# RNA-binding protein Unr (Unr), Drosophila melanogaster

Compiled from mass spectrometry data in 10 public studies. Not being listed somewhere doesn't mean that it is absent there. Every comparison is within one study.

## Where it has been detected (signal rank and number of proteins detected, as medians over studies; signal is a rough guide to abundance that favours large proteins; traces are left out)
• preblastoderm embryo extract [no. 470 of 2500 (1 study)]
• S2R+ cells [no. 1000 of 4200 (1 study)]
• prepupa [no. 1500 of 6900 (1 study)]
• larva [no. 2400 of 5100 (2 studies, 1600 to 3100)]

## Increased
• P. entomophila infection (16 h) vs uninfected, in dissected guts of adult female Drosophila melanogaster: 2.1x (n=5)

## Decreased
• Fl(2)d knockdown vs lacZ control knockdown, in Drosophila S2R+ cells: 1.5x (n=4)

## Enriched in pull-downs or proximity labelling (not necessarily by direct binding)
• cytosolic V5-TurboID vs lacZ without TurboID, in NeutrAvidin pull-downs of biotinylated proteins from fat body of non-ablated Drosophila melanogaster larvae, sampled at the 0 h time point: 23x (n=3)
• UV crosslinked vs non-crosslinked, in oligo-dT polyA+ RNA pull-downs from Drosophila S2 cells: 5x (n=3)
• V5-Unr wild type pull-down vs empty vector pull-down, in anti-V5 pull-downs from Drosophila SL2 cells depleted of endogenous Unr and transfected with V5-tagged Unr constructs or empty vector, UV crosslinked: 8.3x (n=3)
• V5-Unr wild type pull-down vs empty vector pull-down, both with RNase treatment, in anti-V5 pull-downs from Drosophila SL2 cells depleted of endogenous Unr and transfected with V5-tagged Unr constructs or empty vector, UV crosslinked: 5.5x (n=3)
• MIM-Emerald pull-down vs yw control pull-down, in anti-GFP pull-downs from salivary glands of third instar Drosophila melanogaster larvae: 3.8x (n=4)

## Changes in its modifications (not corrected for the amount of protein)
• K526 SUMOylation (diGly remnant on lysine) (B7Z0E2): 6xHis-SUMO-TR pull-down vs wild-type control pull-down, in ovaries of adult Drosophila melanogaster, Ni-affinity purified and K-GG enriched: quantified only in His-SUMO (n=3)